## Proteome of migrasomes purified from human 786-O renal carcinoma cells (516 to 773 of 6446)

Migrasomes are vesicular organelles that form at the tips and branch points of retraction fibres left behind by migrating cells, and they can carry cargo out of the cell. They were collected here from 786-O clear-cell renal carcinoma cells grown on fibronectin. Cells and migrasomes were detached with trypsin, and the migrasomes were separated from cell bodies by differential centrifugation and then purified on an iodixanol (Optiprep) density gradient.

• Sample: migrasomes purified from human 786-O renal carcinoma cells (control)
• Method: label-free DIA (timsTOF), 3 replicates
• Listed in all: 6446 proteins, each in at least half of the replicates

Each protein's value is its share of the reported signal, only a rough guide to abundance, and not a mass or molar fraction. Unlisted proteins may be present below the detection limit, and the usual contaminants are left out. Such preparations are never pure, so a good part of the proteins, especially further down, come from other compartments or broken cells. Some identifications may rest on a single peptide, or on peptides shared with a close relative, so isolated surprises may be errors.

gene name	name	share (%)	annotated in
RPS17	Small ribosomal subunit protein eS17	0.045	cytoplasm and nucleus
EPHA2	Ephrin type-A receptor 2	0.045	cell membrane and cell projection
H3-7	Histone H3-7	0.045	nucleus and chromosome
MRPL11	Large ribosomal subunit protein uL11m	0.045	mitochondrion
DECR1	2,4-dienoyl-CoA reductase [(3E)-enoyl-CoA-producing], mitochondrial	0.045	mitochondrion
ORMDL2	ORM1-like protein 2	0.045	endoplasmic reticulum
CMC1	COX assembly mitochondrial protein homolog	0.044	mitochondrion
PGRMC1	Membrane-associated progesterone receptor component 1	0.044	microsome membrane and smooth endoplasmic reticulum membrane
ATP5PD	ATP synthase peripheral stalk subunit d, mitochondrial	0.044	mitochondrion
SPARC	SPARC	0.044	secreted and extracellular space
PKLR	Pyruvate kinase PKLR	0.044	
ETFB	Electron transfer flavoprotein subunit beta	0.044	mitochondrion
UCHL1	Ubiquitin carboxyl-terminal hydrolase isozyme L1	0.044	cytoplasm and endoplasmic reticulum
CS	Citrate synthase, mitochondrial	0.044	mitochondrion
SLC25A13	Electrogenic aspartate/glutamate antiporter SLC25A13, mitochondrial	0.044	mitochondrion
LMAN2	Vesicular integral-membrane protein VIP36	0.044	endoplasmic reticulum and Golgi
ABI1	Abl interactor 1	0.044	cytoplasm and nucleus
FAM162A	Protein FAM162A	0.044	mitochondrion
STAT1	Signal transducer and activator of transcription 1-alpha/beta	0.044	cytoplasm and nucleus
NDUFA9	NADH dehydrogenase [ubiquinone] 1 alpha subcomplex subunit 9, mitochondrial	0.044	mitochondrion
PCK2	Phosphoenolpyruvate carboxykinase [GTP], mitochondrial	0.044	mitochondrion
SFXN2	Sideroflexin-2	0.044	mitochondrion
DYNC1H1	Cytoplasmic dynein 1 heavy chain 1	0.043	cytoplasm and cytoskeleton
RARS1	Arginine--tRNA ligase, cytoplasmic	0.043	cytoplasm and cytosol
PA2G4	Proliferation-associated protein 2G4	0.043	cytoplasm and nucleus
SRSF3	Serine/arginine-rich splicing factor 3	0.043	nucleus and cytoplasm
DAP3	Small ribosomal subunit protein mS29	0.043	mitochondrion
MTDH	Protein LYRIC	0.043	endoplasmic reticulum and nucleus
HSP90AA4P	Putative heat shock protein HSP 90-alpha A4	0.043	cytoplasm
IDH1	Isocitrate dehydrogenase [NADP] cytoplasmic	0.043	cytoplasm and cytosol
H2BC17/H2BC18/H2BC9	Histone H2B type 1-O	0.043	nucleus and chromosome
ANPEP	Aminopeptidase N	0.043	cell membrane
HSPA1L	Heat shock 70 kDa protein 1-like	0.043	
MACROH2A1	Core histone macro-H2A.1	0.043	nucleus and chromosome
PABPC1	Polyadenylate-binding protein 1	0.043	cytoplasm and stress granule
RTRAF	RNA transcription, translation and transport factor protein	0.043	nucleus and cytoplasm
RALA	Ras-related protein Ral-A	0.042	cell membrane and cleavage furrow
SPTLC2	Serine palmitoyltransferase 2	0.042	endoplasmic reticulum
MCU	Calcium uniporter protein, mitochondrial	0.042	mitochondrion
MYH10	Myosin-10	0.042	cell projection and lamellipodium
NDUFV1	NADH dehydrogenase [ubiquinone] flavoprotein 1, mitochondrial	0.042	mitochondrion
RPL18	Large ribosomal subunit protein eL18	0.042	cytoplasm and cytosol
MYL1/MYL3	Myosin light chain 1/3, skeletal muscle isoform	0.042	
NACA	Nascent polypeptide-associated complex subunit alpha, muscle-specific form	0.042	cytoplasm and nucleus
RPL32	Large ribosomal subunit protein eL32	0.042	cytoplasm
ACAD9	Complex I assembly factor ACAD9, mitochondrial	0.042	mitochondrion
ATP5F1D	ATP synthase F(1) complex subunit delta, mitochondrial	0.042	mitochondrion
SUB1	Activated RNA polymerase II transcriptional coactivator p15	0.041	nucleus
PPA1	Inorganic pyrophosphatase	0.041	cytoplasm
ATL3	Atlastin-3	0.041	endoplasmic reticulum
MYL9	Myosin regulatory light polypeptide 9	0.041	cytoplasm and cytoskeleton
RPS24	Small ribosomal subunit protein eS24	0.041	cytoplasm and nucleus
LBR	Delta(14)-sterol reductase LBR	0.041	nucleus and endoplasmic reticulum
PACSIN2	Protein kinase C and casein kinase substrate in neurons protein 2	0.041	cytoplasm and cytoskeleton
APP	Amyloid-beta precursor protein	0.041	cell membrane and membrane
RALB	Ras-related protein Ral-B	0.041	cell membrane and midbody
GATD3	Glutamine amidotransferase-like class 1 domain-containing protein 3, mitochondrial	0.04	mitochondrion
SLC27A4	Long-chain fatty acid transport protein 4	0.04	endoplasmic reticulum
FIS1	Mitochondrial fission 1 protein	0.04	mitochondrion and peroxisome
NAPA	Alpha-soluble NSF attachment protein	0.04	cell membrane
SGPL1	Sphingosine-1-phosphate lyase 1	0.04	endoplasmic reticulum
CACYBP	Calcyclin-binding protein	0.04	nucleus and cytoplasm
BCAP31	B-cell receptor-associated protein 31	0.04	endoplasmic reticulum
COX7C	Cytochrome c oxidase subunit 7C, mitochondrial	0.04	mitochondrion
ETFA	Electron transfer flavoprotein subunit alpha, mitochondrial	0.04	mitochondrion
ADPGK	ADP-dependent glucokinase	0.04	secreted
ST13	Hsc70-interacting protein	0.04	cytoplasm
PSMC3	26S proteasome regulatory subunit 6A	0.04	cytoplasm and nucleus
RAB8A	Ras-related protein Rab-8A	0.04	cell membrane and Golgi
PSMD2	26S proteasome non-ATPase regulatory subunit 2	0.04	
HLA-F	HLA class I histocompatibility antigen, alpha chain F	0.04	cell membrane and early endosome membrane
CAND1	Cullin-associated NEDD8-dissociated protein 1	0.039	cytoplasm and nucleus
MTHFD1	C-1-tetrahydrofolate synthase, cytoplasmic	0.039	cytoplasm
MTX2	Metaxin-2	0.039	mitochondrion
PDIA5	Protein disulfide-isomerase A5	0.039	endoplasmic reticulum
APMAP	Adipocyte plasma membrane-associated protein	0.039	membrane
RAB7A	Ras-related protein Rab-7a	0.039	cytoplasmic vesicle and phagosome membrane
RAB6A	Ras-related protein Rab-6A	0.039	Golgi and cytoplasmic vesicle
FLNB	Filamin-B	0.039	cytoplasm and cell cortex
CLPTM1	Putative lipid scramblase CLPTM1	0.039	membrane
YARS2	Tyrosine--tRNA ligase, mitochondrial	0.039	mitochondrion
HADHB	Trifunctional enzyme subunit beta, mitochondrial	0.039	mitochondrion and endoplasmic reticulum
TPT1	Translationally-controlled tumor protein	0.039	cytoplasm
CPNE3	Copine-3	0.039	nucleus and cytoplasm
LETM1	Mitochondrial proton/calcium exchanger protein	0.039	mitochondrion
CHCHD3	MICOS complex subunit MIC19	0.038	mitochondrion and cytoplasm
EEF1A1/EEF1A1P5	Elongation factor 1-alpha 1	0.038	cytoplasm and nucleus
SQOR	Sulfide:quinone oxidoreductase, mitochondrial	0.038	mitochondrion
CDH2	Cadherin-2	0.038	cell membrane and sarcolemma
PYCR2	Pyrroline-5-carboxylate reductase 2	0.038	cytoplasm and mitochondrion
SEPTIN7	Septin-7	0.038	cytoplasm and chromosome
TAPBP	Tapasin	0.038	endoplasmic reticulum
MARCHF5	E3 ubiquitin-protein ligase MARCHF5	0.038	mitochondrion and endoplasmic reticulum
SELENOI	Ethanolaminephosphotransferase 1	0.038	endoplasmic reticulum
EHD1	EH domain-containing protein 1	0.038	recycling endosome membrane and early endosome membrane
GCLM	Glutamate--cysteine ligase regulatory subunit	0.038	
KRT18	Keratin, type I cytoskeletal 18	0.038	nucleus and cytoplasm
TSPAN14	Tetraspanin-14	0.038	cell membrane
MVP	Major vault protein	0.038	cytoplasm and nucleus
MRPS27	Small ribosomal subunit protein mS27	0.038	cytoplasm and mitochondrion
PRCP	Lysosomal Pro-X carboxypeptidase	0.038	lysosome
ACTA1	Actin, alpha skeletal muscle	0.038	cytoplasm and cytoskeleton
GSTO1	Glutathione S-transferase omega-1	0.037	cytoplasm and cytosol
DHRS7	Dehydrogenase/reductase SDR family member 7	0.037	endoplasmic reticulum
ARF5	ADP-ribosylation factor 5	0.037	Golgi and cytoplasm
HMGB1	High mobility group protein B1	0.037	nucleus and chromosome
SPTLC1	Serine palmitoyltransferase 1	0.037	endoplasmic reticulum
HNRNPH1	Heterogeneous nuclear ribonucleoprotein H	0.037	nucleus and nucleoplasm
PVR	Poliovirus receptor	0.037	cell membrane and secreted
GOLIM4	Golgi integral membrane protein 4	0.037	Golgi and endosome membrane
DHCR24	Delta(24)-sterol reductase	0.037	endoplasmic reticulum and Golgi
LIMS1	LIM and senescent cell antigen-like-containing domain protein 1	0.037	cell junction and focal adhesion
DLG1	Disks large homolog 1	0.037	cell membrane and basolateral cell membrane
DYNC1LI1	Cytoplasmic dynein 1 light intermediate chain 1	0.037	cytoplasm and chromosome
ARF1	ADP-ribosylation factor 1	0.037	Golgi and synapse
SLC39A7	Zinc transporter SLC39A7	0.036	endoplasmic reticulum and Golgi
ZDHHC5	Palmitoyltransferase ZDHHC5	0.036	cell membrane and synapse
RANBP1	Ran-specific GTPase-activating protein	0.036	
SLC25A22	Mitochondrial glutamate carrier 1	0.036	mitochondrion
PDCD5	Programmed cell death protein 5	0.036	
MYL12B/MYL12A	Myosin regulatory light chain 12B	0.036	
PSMD11	26S proteasome non-ATPase regulatory subunit 11	0.036	nucleus and cytoplasm
TECR	Very-long-chain enoyl-CoA reductase	0.036	endoplasmic reticulum
CTSB	Cathepsin B	0.036	lysosome and melanosome
PSMC6	26S proteasome regulatory subunit 10B	0.036	cytoplasm and nucleus
TIMM50	Mitochondrial import inner membrane translocase subunit TIM50	0.036	mitochondrion and nucleus
ACAA1	3-ketoacyl-CoA thiolase, peroxisomal	0.036	peroxisome
RAB1A	Ras-related protein Rab-1A	0.036	Golgi and endoplasmic reticulum
PSMD6	26S proteasome non-ATPase regulatory subunit 6	0.036	
FKBP2	Peptidyl-prolyl cis-trans isomerase FKBP2	0.036	endoplasmic reticulum
PFDN1	Prefoldin subunit 1	0.036	
PBXIP1	Pre-B-cell leukemia transcription factor-interacting protein 1	0.036	cytoplasm and cytoskeleton
MRPL44	Large ribosomal subunit protein mL44	0.036	mitochondrion
ACTBL2	Beta-actin-like protein 2	0.036	cytoplasm and cytoskeleton
PSMC4	26S proteasome regulatory subunit 6B	0.036	cytoplasm and nucleus
FKBP4	Peptidyl-prolyl cis-trans isomerase FKBP4	0.036	cytoplasm and cytosol
RAB35	Ras-related protein Rab-35	0.035	cell membrane and membrane
ERLIN2	Erlin-2	0.035	endoplasmic reticulum
MRPL9	Large ribosomal subunit protein bL9m	0.035	mitochondrion
IARS2	Isoleucine--tRNA ligase, mitochondrial	0.035	mitochondrion
DNAJC3	DnaJ homolog subfamily C member 3	0.035	endoplasmic reticulum
PCMT1	Protein-L-isoaspartate(D-aspartate) O-methyltransferase	0.035	cytoplasm and cytosol
MRPS9	Small ribosomal subunit protein uS9m	0.035	mitochondrion
ITGB5	Integrin beta-5	0.035	cell membrane
RCN2	Reticulocalbin-2	0.035	endoplasmic reticulum
TMX3	Protein disulfide-isomerase TMX3	0.035	endoplasmic reticulum
PFKL	ATP-dependent 6-phosphofructokinase, liver type	0.035	cytoplasm
PSMD3	26S proteasome non-ATPase regulatory subunit 3	0.035	
M6PR	Cation-dependent mannose-6-phosphate receptor	0.035	lysosome
TSN	Translin	0.035	cytoplasm and nucleus
ECI1	Enoyl-CoA delta isomerase 1, mitochondrial	0.035	mitochondrion
CAD	Multifunctional protein CAD	0.035	cytoplasm and nucleus
PSMC2	26S proteasome regulatory subunit 7	0.035	cytoplasm
CNP	2',3'-cyclic-nucleotide 3'-phosphodiesterase	0.035	membrane and melanosome
NCEH1	Neutral cholesterol ester hydrolase 1	0.035	cell membrane and microsome
MRC2	C-type mannose receptor 2	0.035	membrane
MRPL50	Large ribosomal subunit protein mL50	0.034	mitochondrion
AHCYL1	S-adenosylhomocysteine hydrolase-like protein 1	0.034	endoplasmic reticulum and cytoplasm
TRAP1	Heat shock protein 75 kDa, mitochondrial	0.034	mitochondrion
HNRNPM	Heterogeneous nuclear ribonucleoprotein M	0.034	nucleus and nucleolus
TOR1AIP1	Torsin-1A-interacting protein 1	0.034	nucleus
LYN	Tyrosine-protein kinase Lyn	0.034	cell membrane and nucleus
PGAM5	Serine/threonine-protein phosphatase PGAM5, mitochondrial	0.034	mitochondrion
GART	Trifunctional purine biosynthetic protein adenosine-3	0.034	
UGT8	2-hydroxyacylsphingosine 1-beta-galactosyltransferase	0.034	membrane and endoplasmic reticulum
MTCH2	Mitochondrial carrier homolog 2	0.034	mitochondrion
CCDC134	Coiled-coil domain-containing protein 134	0.034	endoplasmic reticulum and secreted
PRC1	Protein regulator of cytokinesis 1	0.034	nucleus and cytoplasm
PDP1	[Pyruvate dehydrogenase [acetyl-transferring]]-phosphatase 1, mitochondrial	0.034	mitochondrion
PTCD3	Small ribosomal subunit protein mS39	0.034	mitochondrion
GRB2	Growth factor receptor-bound protein 2	0.034	nucleus and cytoplasm
TIMM13	Mitochondrial import inner membrane translocase subunit Tim13	0.033	mitochondrion
RPL35	Large ribosomal subunit protein uL29	0.033	cytoplasm
DLG5	Disks large homolog 5	0.033	cell junction and cell membrane
PI4K2A	Phosphatidylinositol 4-kinase type 2-alpha	0.033	Golgi and membrane raft
VARS1	Valine--tRNA ligase	0.033	
ATP6AP2	Renin receptor	0.033	endoplasmic reticulum and lysosome
MAPK1	Mitogen-activated protein kinase 1	0.033	cytoplasm and cytoskeleton
SLC2A3	Solute carrier family 2, facilitated glucose transporter member 3	0.033	cell membrane and perikaryon
ACSL4	Long-chain-fatty-acid--CoA ligase 4	0.033	mitochondrion and peroxisome
HLA-H	Putative HLA class I histocompatibility antigen, alpha chain H	0.033	cell membrane
FHL2	Four and a half LIM domains protein 2	0.033	cytoplasm and nucleus
TFB2M	Dimethyladenosine transferase 2, mitochondrial	0.033	mitochondrion
BRK1	Protein BRICK1	0.033	cytoplasm and cytoskeleton
PYGB	Glycogen phosphorylase, brain form	0.033	
XPO1	Exportin-1	0.033	cytoplasm and nucleus
MRPS11	Small ribosomal subunit protein uS11m	0.033	mitochondrion
JAK1	Tyrosine-protein kinase JAK1	0.033	endomembrane system
NPM1	Nucleophosmin	0.033	nucleus and nucleolus
SUN1	SUN domain-containing protein 1	0.033	nucleus
MCCC1	Methylcrotonoyl-CoA carboxylase subunit alpha, mitochondrial	0.033	mitochondrion
CHORDC1	Cysteine and histidine-rich domain-containing protein 1	0.033	
GPD2	Glycerol-3-phosphate dehydrogenase, mitochondrial	0.033	mitochondrion
PANX1	Pannexin-1	0.033	cell membrane and endoplasmic reticulum
NDUFS2	NADH dehydrogenase [ubiquinone] iron-sulfur protein 2, mitochondrial	0.033	mitochondrion
ACSM3	Acyl-coenzyme A synthetase ACSM3, mitochondrial	0.032	mitochondrion
DARS2	Aspartate--tRNA ligase, mitochondrial	0.032	mitochondrion
PDCD6IP	Programmed cell death 6-interacting protein	0.032	cytoplasm and cytosol
RHOG	Rho-related GTP-binding protein RhoG	0.032	cell membrane
RPS6KA1	Ribosomal protein S6 kinase alpha-1	0.032	nucleus and cytoplasm
ACOX1	Peroxisomal acyl-coenzyme A oxidase 1	0.032	peroxisome
STIM1	Stromal interaction molecule 1	0.032	cell membrane and endoplasmic reticulum
PLOD3	Multifunctional procollagen lysine hydroxylase and glycosyltransferase LH3	0.032	rough endoplasmic reticulum and endoplasmic reticulum
SEPTIN2	Septin-2	0.032	cytoplasm and cytoskeleton
CDV3	Protein CDV3 homolog	0.032	cytoplasm
ARL8A	ADP-ribosylation factor-like protein 8A	0.032	late endosome membrane and lysosome
EMC3	ER membrane protein complex subunit 3	0.032	endoplasmic reticulum
VKORC1L1	Vitamin K epoxide reductase complex subunit 1-like protein 1	0.032	endoplasmic reticulum
GNPDA2	Glucosamine-6-phosphate deaminase 2	0.032	cytoplasm
SUCLG1	Succinate--CoA ligase [ADP/GDP-forming] subunit alpha, mitochondrial	0.032	mitochondrion
STMN1	Stathmin	0.032	cytoplasm and cytoskeleton
NPTN	Neuroplastin	0.032	cell membrane and postsynaptic density
SLC7A11	Cystine/glutamate transporter	0.032	cell membrane and cell projection
LPXN	Leupaxin	0.032	cytoplasm and cell junction
RPL8	Large ribosomal subunit protein uL2	0.031	cytoplasm
QSOX1	Sulfhydryl oxidase 1	0.031	Golgi and secreted
ADAM9	Disintegrin and metalloproteinase domain-containing protein 9	0.031	cell membrane and secreted
ATP1B1	Sodium/potassium-transporting ATPase subunit beta-1	0.031	cell membrane and apical cell membrane
COMT	Catechol O-methyltransferase	0.031	cytoplasm and cell membrane
NIBAN1	Protein Niban 1	0.031	cytoplasm and membrane
FN1	Fibronectin	0.031	secreted and extracellular space
UBA1	Ubiquitin-like modifier-activating enzyme 1	0.031	cytoplasm and mitochondrion
NDUFB3	NADH dehydrogenase [ubiquinone] 1 beta subcomplex subunit 3	0.031	mitochondrion
RPS2	Small ribosomal subunit protein uS5	0.031	cytoplasm and nucleus
TMEM201	Transmembrane protein 201	0.031	nucleus and cytoplasm
IPO4	Importin-4	0.031	cytoplasm and nucleus
SUCLA2	Succinate--CoA ligase [ADP-forming] subunit beta, mitochondrial	0.031	mitochondrion
LGALS3BP	Galectin-3-binding protein	0.031	secreted and extracellular space
MOGS	Mannosyl-oligosaccharide glucosidase	0.031	endoplasmic reticulum
TAOK1	Serine/threonine-protein kinase TAO1	0.031	cytoplasm
TWF1	Twinfilin-1	0.031	cytoplasm and cytoskeleton
TM9SF4	Transmembrane 9 superfamily member 4	0.031	membrane and Golgi
DHX9	ATP-dependent RNA helicase A	0.031	nucleus and nucleoplasm
PITPNB	Phosphatidylinositol transfer protein beta isoform	0.031	Golgi and endoplasmic reticulum
MRPL47	Large ribosomal subunit protein uL29m	0.031	mitochondrion
ATP5MK	ATP synthase F(0) complex subunit k, mitochondrial	0.031	mitochondrion
ACOT7	Cytosolic acyl coenzyme A thioester hydrolase	0.031	cytoplasm and cytosol
NADK2	NAD kinase 2, mitochondrial	0.031	mitochondrion
TRIAP1	TP53-regulated inhibitor of apoptosis 1	0.031	mitochondrion
SLC7A6	Y+L amino acid transporter 2	0.031	cell membrane
RUVBL1	RuvB-like 1	0.031	nucleus and nucleoplasm
ARHGEF18	Rho guanine nucleotide exchange factor 18	0.031	cytoplasm and cytoskeleton
CIT	Citron Rho-interacting kinase	0.031	cytoplasm
APRT	Adenine phosphoribosyltransferase	0.031	cytoplasm
RAN	GTP-binding nuclear protein Ran	0.03	nucleus and cytoplasm
MRPL39	Large ribosomal subunit protein mL39	0.03	mitochondrion
MRPL1	Large ribosomal subunit protein uL1m	0.03	mitochondrion
PAK2	Serine/threonine-protein kinase PAK 2	0.03	cytoplasm and nucleus
AXL	Tyrosine-protein kinase receptor UFO	0.03	cell membrane
DIAPH1	Protein diaphanous homolog 1	0.03	cell membrane and cell projection
TOR1B	Torsin-1B	0.03	endoplasmic reticulum and nucleus
SERBP1	SERPINE1 mRNA-binding protein 1	0.03	cytoplasm and nucleus
SCRIB	Protein scribble homolog	0.03	cell membrane and cell junction
TARS1	Threonine--tRNA ligase 1, cytoplasmic	0.03	cytoplasm
GNG5	Guanine nucleotide-binding protein G(I)/G(S)/G(O) subunit gamma-5	0.03	cell membrane
MRPL38	Large ribosomal subunit protein mL38	0.03	mitochondrion
AK4	Adenylate kinase 4, mitochondrial	0.03	mitochondrion
STK24	Serine/threonine-protein kinase 24	0.03	cytoplasm and nucleus